Sm protein F (PF3D7_1126900) in Plasmodium falciparum [Q8II94]

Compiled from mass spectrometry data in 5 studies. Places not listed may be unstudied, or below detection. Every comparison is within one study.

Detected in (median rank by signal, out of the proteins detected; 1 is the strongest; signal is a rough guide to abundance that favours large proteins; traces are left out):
gametocytes	rank 270 of 4300 (1 study)
asexual blood stage (Plasmodium falciparum with Homo sapiens)	rank 440 of 5900 (1 study)
cultured cells	rank 710 of 3800 (2 studies, 520 to 900)
stage V gametocytes	rank 550 of 2300 (1 study)
cultured cells (Plasmodium falciparum with Homo sapiens)	rank 850 of 2500 (1 study)